## nup210 (Nuclear pore membrane glycoprotein 210), Danio rerio

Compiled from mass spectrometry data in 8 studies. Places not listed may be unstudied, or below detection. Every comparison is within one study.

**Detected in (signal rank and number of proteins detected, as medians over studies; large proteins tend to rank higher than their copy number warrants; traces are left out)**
- sperm: #300 of 4700 (1 study)
- liver: #640 of 5200 (1 study)
- embryo: #1400 of 5700 (2 studies, 1100 to 1700)
- larva: #1500 of 6000 (1 study)
- atrium: #1500 of 5300 (1 study)
- gastrointestinal tract: #1000 of 1700 (1 study)
- ventricle: #1800 of 5000 (1 study)
- larval trunk: #3100 of 5700 (1 study)